== Protein abundance in vehicle-treated human U937-derived macrophages (1 to 206 of 1655) ==

U937 is a human monocytic cell line that can be differentiated in culture into macrophage-like cells. These cells served as the untreated comparison in a study of how β-adrenoceptor stimulation reshapes macrophage metabolism, and they received only the drug vehicle. Whole-cell proteins were measured by data-independent mass spectrometry against a spectral library built from the same cells.

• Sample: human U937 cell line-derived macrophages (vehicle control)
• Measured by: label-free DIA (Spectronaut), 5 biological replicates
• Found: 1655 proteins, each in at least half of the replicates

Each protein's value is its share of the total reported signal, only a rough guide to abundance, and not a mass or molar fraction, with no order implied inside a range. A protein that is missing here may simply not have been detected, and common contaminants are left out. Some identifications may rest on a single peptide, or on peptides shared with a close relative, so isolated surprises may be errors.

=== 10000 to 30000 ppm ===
symbol,protein_id,description
ACTB,P60709,"Actin, cytoplasmic 1"
ACTG1,P63261,"Actin, cytoplasmic 2"
GAPDH,P04406,Glyceraldehyde-3-phosphate dehydrogenase
H2BC11,P06899,Histone H2B type 1-J
RPLP1,P05386,Large ribosomal subunit protein P1
TUBA1B,P68363,Tubulin alpha-1B chain
TUBB,P07437,Tubulin beta chain
VIM,B0YJC4,Vimentin

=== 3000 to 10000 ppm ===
gene,protein_id,protein
ACTN4,O43707,Alpha-actinin-4
ANXA2,P07355,Annexin A2
ANXA5,P08758,Annexin A5
APEX1,G3V3M6,DNA-(apurinic or apyrimidinic site) lyase
ATP5F1A,P25705,"ATP synthase F(1) complex subunit alpha, mitochondrial"
CALR,P27797,Calreticulin
CAPG,P40121,Macrophage-capping protein
CCT2,P78371,T-complex protein 1 subunit beta
CDC42,P60953,Cell division control protein 42 homolog
CES1,P23141,Liver carboxylesterase 1
CFL1,P23528,Cofilin-1
CNGB3,H0YAZ4,Cyclic nucleotide-gated cation channel beta-3
COMT,E7EMS6,Catechol O-methyltransferase
CSE1L,P55060,Exportin-2
CTSD,A0A1B0GV23,Cathepsin D
EEF2,P13639,Elongation factor 2
ENO1,P06733,Alpha-enolase
FABP5,Q01469,Fatty acid-binding protein 5
HNRNPA1,F8VZ49,Heterogeneous nuclear ribonucleoprotein A1
HNRNPA2B1,A0A087WUI2,Heterogeneous nuclear ribonucleoproteins A2/B1
HNRNPK,P61978,Heterogeneous nuclear ribonucleoprotein K
HSPA8,E9PKE3,Heat shock cognate 71 kDa protein
HSPA9,P38646,"Stress-70 protein, mitochondrial"
HSPD1,P10809,"60 kDa heat shock protein, mitochondrial"
LCP1,P13796,Plastin-2
LDHB,A8MW50,L-lactate dehydrogenase
MDH2,P40926,"Malate dehydrogenase, mitochondrial"
MSN,P26038,Moesin
NAP1L1,B7Z9C2,Nucleosome assembly protein 1-like 1
NPM3,O75607,Nucleoplasmin-3
PFN1,P07737,Profilin-1
PGK1,P00558,Phosphoglycerate kinase 1
PKM,P14618,Pyruvate kinase PKM
PPIA,C9J5S7,Peptidyl-prolyl cis-trans isomerase
PRDX3,P30048,"Thioredoxin-dependent peroxide reductase, mitochondrial"
PSMB2,A0A087WVV1,Proteasome subunit beta type-2
RAB10,P61026,Ras-related protein Rab-10
RPL31,B7Z4C8,60S ribosomal protein L31
RPS28,P62857,Small ribosomal subunit protein eS28
RPS5,M0QZN2,40S ribosomal protein S5
RPS7,P62081,Small ribosomal subunit protein eS7
S100A11,P31949,Protein S100-A11
STOML2,Q9UJZ1,"Stomatin-like protein 2, mitochondrial"
TPI1,P60174,Triosephosphate isomerase
TUBA1A,Q71U36,Tubulin alpha-1A chain
TUBA4A,P68366,Tubulin alpha-4A chain
UBA1,P22314,Ubiquitin-like modifier-activating enzyme 1
VCP,P55072,Transitional endoplasmic reticulum ATPase
YWHAE,P62258,14-3-3 protein epsilon
YWHAZ,E7EX29,14-3-3 protein zeta/delta

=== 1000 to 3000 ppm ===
gene,accession,description
ABCD3,P28288,ATP-binding cassette sub-family D member 3
ABRACL,Q9P1F3,Costars family protein ABRACL
ACAA1,C9JDE9,"3-ketoacyl-CoA thiolase, peroxisomal"
ACTN1,P12814,Alpha-actinin-1
ADK,P55263,Adenosine kinase
AK2,F8VZG5,"Adenylate kinase 2, mitochondrial"
ANXA1,P04083,Annexin A1
ANXA4,P09525,Annexin A4
ANXA6,P08133,Annexin A6
API5,Q9BZZ5,Apoptosis inhibitor 5
APMAP,H0Y512,Adipocyte plasma membrane-associated protein
ARHGEF2,Q92974,Rho guanine nucleotide exchange factor 2
ARMC10,C9J5N7,Armadillo repeat-containing protein 10
ARPC3,C9JZD1,Actin-related protein 2/3 complex subunit 3
ATP1B3,F8WBY4,Sodium/potassium-transporting ATPase subunit beta-3
ATP5B,H0YH81,ATP synthase subunit beta
ATP5F1C,P36542,"ATP synthase F(1) complex subunit gamma, mitochondrial"
ATP5J2-PTCD1,C9JJT5,ATP5J2-PTCD1 readthrough
CALM2,F8WBR5,Calmodulin-2
CANX,P27824,Calnexin
CAP1,Q01518,Adenylyl cyclase-associated protein 1
CCT3,B4DUR8,T-complex protein 1 subunit gamma
CCT4,P50991,T-complex protein 1 subunit delta
CCT5,E7ENZ3,T-complex protein 1 subunit epsilon
CDK4,F8VZ51,Cyclin-dependent kinase 4
CELF2,A0A0J9YX66,CUGBP Elav-like family member 2
CLTC,A0A087WVQ6,Clathrin heavy chain
CNDP2,Q96KP4,Cytosolic non-specific dipeptidase
CNPY2,F8VXJ7,Protein canopy homolog 2
CS,B4DJV2,Citrate synthase
CSK,H3BU69,Tyrosine-protein kinase CSK
CYBB,P04839,NADPH oxidase 2
DDT,H7C342,D-dopachrome decarboxylase
DDX3X,A0A0D9SF53,ATP-dependent RNA helicase DDX3X
DPYSL2,A0A1C7CYX9,Dihydropyrimidinase-related protein 2
DUT,A0A0C4DGL3,"DUTP pyrophosphatase, isoform CRA_c"
EEF1A1,P68104,Elongation factor 1-alpha 1
EEF1B2,C9JZW3,Elongation factor 1-beta
EEF1G,P26641,Elongation factor 1-gamma
EIF3A,Q14152,Eukaryotic translation initiation factor 3 subunit A
EIF5A,I3L397,Eukaryotic translation initiation factor 5A
ENO2,P09104,Gamma-enolase
ESYT1,Q9BSJ8,Extended synaptotagmin-1
FAH,P16930,Fumarylacetoacetase
FASN,A0A0U1RQF0,Fatty acid synthase
GPI,A0A0A0MTS2,Glucose-6-phosphate isomerase
GSTP1,A8MX94,Glutathione S-transferase P
H2AFY,B4DJC3,Histone H2A
H3F3A,B4DEB1,Histone H3
H4C1,P62805,Histone H4
HLA-A,P04439,"HLA class I histocompatibility antigen, A alpha chain"
HNRNPA0,Q13151,Heterogeneous nuclear ribonucleoprotein A0
HNRNPA3,P51991,Heterogeneous nuclear ribonucleoprotein A3
HNRNPAB,D6R9P3,Heterogeneous nuclear ribonucleoprotein A/B
HNRNPD,H0Y8G5,Heterogeneous nuclear ribonucleoprotein D0
HNRNPM,A0A087X0X3,Heterogeneous nuclear ribonucleoprotein M
HNRNPR,B4DT28,Heterogeneous nuclear ribonucleoprotein R
HSD17B4,E7ER27,Peroxisomal multifunctional enzyme type 2
HSP90AB1,P08238,Heat shock protein HSP 90-beta
HSP90AB2P,Q58FF8,Putative heat shock protein HSP 90-beta 2
HSP90B1,P14625,Endoplasmin
HSPA4,A0A087WTS8,Heat shock 70 kDa protein 4
HSPB1,F8WE04,Heat shock protein beta-1
HSPE1,P61604,"10 kDa heat shock protein, mitochondrial"
IDH3A,H0YL72,Isocitrate dehydrogenase
IPO5,H0Y8C6,Importin-5
IQGAP1,P46940,Ras GTPase-activating-like protein IQGAP1
KPNB1,Q14974,Importin subunit beta-1
LACTB,P83111,"Serine beta-lactamase-like protein LACTB, mitochondrial"
LAMP1,P11279,Lysosome-associated membrane glycoprotein 1
LAMP2,P13473,Lysosome-associated membrane glycoprotein 2
LCP2,A0A0D9SGG1,Lymphocyte cytosolic protein 2
LDHA,F5GXY2,L-lactate dehydrogenase A chain
LGALS1,P09382,Galectin-1
LRRC47,Q8N1G4,Leucine-rich repeat-containing protein 47
LRRC59,Q96AG4,Leucine-rich repeat-containing protein 59
LYPLA1,A0A087X1K9,Acyl-protein thioesterase 1
MAN2B1,O00754,Lysosomal alpha-mannosidase
MAP7D1,Q3KQU3,MAP7 domain-containing protein 1
MATR3,A0A0R4J2E8,Matrin-3
MCM3,P25205,DNA replication licensing factor MCM3
MDH1,P40925,"Malate dehydrogenase, cytoplasmic"
MIF,P14174,Macrophage migration inhibitory factor
MTAP,B4DUC8,S-methyl-5'-thioadenosine phosphorylase
MYH9,P35579,Myosin-9
NAE1,H3BMR3,NEDD8-activating enzyme E1 regulatory subunit
NCF1B,A6NI72,Putative neutrophil cytosol factor 1B
NCL,P19338,Nucleolin
NIPSNAP1,Q9BPW8,Protein NipSnap homolog 1
NOLC1,A0A0A0MRM9,Nucleolar and coiled-body phosphoprotein 1
NPM1,P06748,Nucleophosmin
P4HB,P07237,Protein disulfide-isomerase
PAICS,P22234,Bifunctional phosphoribosylaminoimidazole carboxylase/phosphoribosylaminoimidazole succinocarboxamide synthetase
PDIA6,Q15084,Protein disulfide-isomerase A6
PEBP1,P30086,Phosphatidylethanolamine-binding protein 1
PPP2CB,P62714,Serine/threonine-protein phosphatase 2A catalytic subunit beta isoform
PPP2R1A,P30153,Serine/threonine-protein phosphatase 2A 65 kDa regulatory subunit A alpha isoform
PRDX2,P32119,Peroxiredoxin-2
PRDX5,P30044,"Peroxiredoxin-5, mitochondrial"
PRPF31,E7EN72,U4/U6 small nuclear ribonucleoprotein Prp31
PTBP1,A0A0U1RRM4,Polypyrimidine tract-binding protein 1
PTGES3,A0A087WYT3,Prostaglandin E synthase 3
PTPN6,P29350,Tyrosine-protein phosphatase non-receptor type 6
PXK,A0A0C4DG95,PX domain-containing protein kinase-like protein
PYCARD,Q9ULZ3,Apoptosis-associated speck-like protein containing a CARD
RAB1A,E7END7,Ras-related protein Rab-1A
RAB21,Q9UL25,Ras-related protein Rab-21
RAB2A,E9PKL7,Ras-related protein Rab-2A
RAB7A,C9IZZ0,Ras-related protein Rab-7a
RAP1B,P61224,Ras-related protein Rap-1b
RARS1,P54136,"Arginine--tRNA ligase, cytoplasmic"
RPL13A,A0A096LPE0,60S ribosomal protein L13a
RPL14,E7EPB3,60S ribosomal protein L14
RPL4,H3BM89,60S ribosomal protein L4
RPL5,P46777,Large ribosomal subunit protein uL18
RPL6,Q02878,Large ribosomal subunit protein eL6
RPL7,A8MUD9,60S ribosomal protein L7
RPLP2,H0YDD8,60S acidic ribosomal protein P2
RPN1,B7Z4L4,Dolichyl-diphosphooligosaccharide--protein glycosyltransferase subunit 1
RPS10-NUDT3,A0A1W2PQS6,RPS10-NUDT3 readthrough
RPS13,P62277,Small ribosomal subunit protein uS15
RPS18,P62269,Small ribosomal subunit protein uS13
RPS19,P39019,Small ribosomal subunit protein eS19
RPS2,E9PQD7,40S ribosomal protein S2
RPS4X,P62701,"Small ribosomal subunit protein eS4, X isoform"
SEC11B,P0C7V7,Putative signal peptidase complex catalytic subunit SEC11B
SERPINB2,P05120,Plasminogen activator inhibitor 2
SFPQ,P23246,"Splicing factor, proline- and glutamine-rich"
SH3BGRL,O75368,Adapter SH3BGRL
SLC25A5,P05141,ADP/ATP translocase 2
SLC3A2,F5GZS6,4F2 cell-surface antigen heavy chain
SNRPGP15,A8MWD9,Putative small nuclear ribonucleoprotein G-like protein 15
SNRPN,J3QLE5,Small nuclear ribonucleoprotein-associated protein N
SQOR,Q9Y6N5,"Sulfide:quinone oxidoreductase, mitochondrial"
SRP14,H0YLA2,Signal recognition particle 14 kDa protein
SRSF10,O75494,Serine/arginine-rich splicing factor 10
SSBP1,A0A0G2JLD8,"Single-stranded DNA-binding protein, mitochondrial"
SSR1,C9IZQ1,Translocon-associated protein subunit alpha
STMN1,A2A2D0,Stathmin
SUMF2,C9J660,Sulfatase-modifying factor 2
SYNCRIP,O60506,Heterogeneous nuclear ribonucleoprotein Q
TAGLN2,P37802,Transgelin-2
TKT,A0A0B4J1R6,Transketolase
TPM3,A0A087WWU8,Tropomyosin alpha-3 chain
TUFM,P49411,"Elongation factor Tu, mitochondrial"
UBB,B4DV12,Polyubiquitin-B
XPNPEP1,Q5T6H7,Xaa-Pro aminopeptidase 1
XRN2,Q9H0D6,5'-3' exoribonuclease 2

The most abundant proteins include cytoskeletal components such as actins, tubulins, vimentin, plastin-2 and macrophage-capping protein, along with glycolytic enzymes including GAPDH, pyruvate kinase, triosephosphate isomerase, phosphoglycerate kinase and enolase. The lysosomal protease cathepsin D and liver carboxylesterase 1, which monocytes and macrophages also express, rank high as well. Because quantification was limited to a library of about two thousand protein groups and peptide support is not given, some low-ranked identifications may rest on a single peptide.